## tacc (Transforming acidic coiled-coil protein, isoform K), Drosophila melanogaster

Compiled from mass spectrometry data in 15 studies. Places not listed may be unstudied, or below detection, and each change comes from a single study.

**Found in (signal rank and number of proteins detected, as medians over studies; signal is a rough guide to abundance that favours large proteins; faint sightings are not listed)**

* testis  #520 of 5700 (1 study)
* S2R+ cells  #760 of 4200 (1 study)
* embryo  #590 of 1600 (1 study)
* prepupa  #1600 of 6900 (1 study)
* S2 cells  #860 of 1400 (1 study)
* S2 cells (Drosophila melanogaster with Cricket paralysis virus)  #860 of 1400 (1 study)
* larva  #2300 of 5100 (2 studies, 1600 to 3100)
* head  #3300 of 5300 (3 studies, 2600 to 3500)

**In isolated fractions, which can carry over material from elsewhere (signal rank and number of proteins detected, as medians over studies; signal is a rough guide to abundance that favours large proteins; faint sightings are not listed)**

* S2 cells, lipid droplets  #290 of 4100 (1 study)
* embryo, nucleus  #460 of 3600 (1 study)

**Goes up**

* indirect flight muscles of adult Drosophila melanogaster; salm knockdown vs wild type: 1.9-fold (n=2)

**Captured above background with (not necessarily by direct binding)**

* streptavidin pull-downs of biotinylated proteins from Drosophila S2 cells; dSTING-MiniTurbo pull-down vs EGFP control: 2.6-fold (n=6)
* anti-GFP pull-downs from salivary glands of third instar Drosophila melanogaster larvae; MIM-Emerald pull-down vs yw control pull-down: 5.7-fold (n=4)
* streptavidin pull-downs from testes lysates of Drosophila expressing GFP nanobody-TurboID; Cmb:GFP with GFP nanobody-TurboID vs flies without Cmb:GFP: 3.2-fold (n=3)

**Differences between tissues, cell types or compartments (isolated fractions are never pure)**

* Drosophila melanogaster; jump muscle vs flight muscle: 1.5-fold higher (n=2)